Polar metabolites in wild-type mouse liver (129 background, chow), HILIC negative-mode LC-MS

Livers from wild-type mice on a 129 background fed standard chow were extracted with 80% methanol. Metabolites were then measured by HILIC LC-MS in negative ion mode, which suits organic acids, sugars, nucleotides and fatty acids. These animals are controls in a study of the desuccinylase SIRT5.

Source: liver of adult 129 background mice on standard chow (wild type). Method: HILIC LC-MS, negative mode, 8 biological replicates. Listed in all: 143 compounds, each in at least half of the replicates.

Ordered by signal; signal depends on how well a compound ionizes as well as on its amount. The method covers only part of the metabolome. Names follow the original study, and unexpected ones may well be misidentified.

Lactic acid
Taurine
Malic acid
Palmitic acid
Gulonic acid or Gluconic acid
Taurocholic acid
Stearic acid
Glucose
Leucine or Isoleucine
AMP
Ascorbic acid
Inosine
Xanthine
Glutamic acid
Fumaric acid
Succinic acid
Uridine
Docosahexaenoic acid
Aspartic acid
UMP
Arachidonic acid
N-Acetylglutamic acid
Glyceric acid
Nonanoic acid
Glucose 6-phosphate or Fructose 6-phosphate
Erythrulose
Lysine
Taurodeoxycholic acid or Taurochenodeoxycholic acid
Threonic acid
Myristic acid
Palmitoleic acid
Glycine
2-Methylglutaconic acid
ADP-ribose
Glyceric acid 3-phosphate or Glyceric acid 2-phosphate
Cytidine
Tryptophan
Glycerol 3-phosphate
Hypotaurine
3-(Methylthio)propionic acid
UDP-N-acetylglucosamine or UDP-N-acetylgalactosamine
Pyruvic acid
Decanoic acid
Acetoacetic acid
Cholesterol sulfate
Sulfoglycolithocholic acid
Galactosylglycerol
Pantothenic acid
Pentadecanoic acid
beta-Hydroxy-beta-methylbutyric acid
Heptadecanoic acid
Pyrophosphate
3-Oxopropanoic acid
Xylonic acid or Lyxonic acid
Sedoheptulose 7-phosphate
Itaconic acid or Mesaconic acid
Orotic acid
Phosphoenolpyruvic acid
IMP
UDP-glucose or UDP-galactose
Cysteinesulfinic acid
FA 20:3
UDP-glucuronic acid
Lauric acid
4-Hydroperoxy-2-nonenal
Fucose or Fuculose
2-Aminoadipic acid
Uracil
3-Methyl-2-oxobutanoic acid
Sarcosine
Azelaic acid
Methylmalonic acid
Glyoxylic acid
9(10)-EpOME or 12(13)-EpOME
2-Oxoglutaric acid
16-Hydroxyhexadecanoic acid
Malonic acid or 3-Hydroxypyruvic acid
3-Sulfolactic acid
Oxalic acid
Eicosenoic acid
2-Amino-3-oxobutanoic acid
Tetradecenoic acid
Arabitol or Xylitol or Ribitol
4-Hydroxybenzoic acid or Gentisate aldehyde
2-Hydroxy-4-methylpentanoic acid
CMP
Adipic acid
Sebacic acid
6-Phosphogluconic acid
Glycolic acid
KDN
myo-Inositol
Fructose 1,6-bisphosphate
Dihydroxyacetone phosphate
AICAR
gamma-Glutamylcysteine
Cystathionine
N-Formimino-L-glutamic acid
14-Hydroxytetradecanoic acid
Salsolinol-1-carboxylic acid
Fructosylglycine
Glucaric acid
Lipoic acid
Fructoselysine 3-phosphate
1,3-Bisphosphoglyceric acid or 2,3-Bisphosphoglyceric acid
Methylcitric acid
Erythrose 4-phosphate
Picolinic acid or Nicotinic acid
2-Oxoglutaramic acid
Glucosamine 6-phosphate
Pristanic acid
Glucuronic acid 1-phosphate
Guanosine
12-Hydroxydodecanoic acid
Suberic acid
10-Hydroxydecanoic acid
N-Carbamoylaspartic acid
2-Oxoadipic acid
GDP-mannose
Hexadecanedioic acid
Fructosyllysine
3-Hydroxyanthranilic acid
Kynurenic acid
Quinolinic acid
Dodecanedioic acid
Oxaloacetic acid
Argininosuccinic acid
N-Acetylcystathionine
5-Methoxyindoleacetic acid
Arginine
Deoxyuridine
Lactoylglutathione
Thiosulfate
gamma-Glutamyl-aminobutyric acid
Fucose 1-phosphate
4-Pyridoxic acid
N-Formylglycinamide ribonucleotide
2-Aminomuconic acid
N-Formylanthranilic acid or Noradrenochrome
Oxalosuccinic acid
Cysteic acid
NADH
Deoxycholic acid or Chenodeoxycholic acid

Lactate, taurine and malate are the most intense signals, and the taurine-conjugated bile acid taurocholate and free fatty acids such as palmitate and stearate also rank high, as expected for liver. Urea-cycle intermediates including argininosuccinate and N-acetylglutamate, the activator of carbamoyl phosphate synthetase, are detected.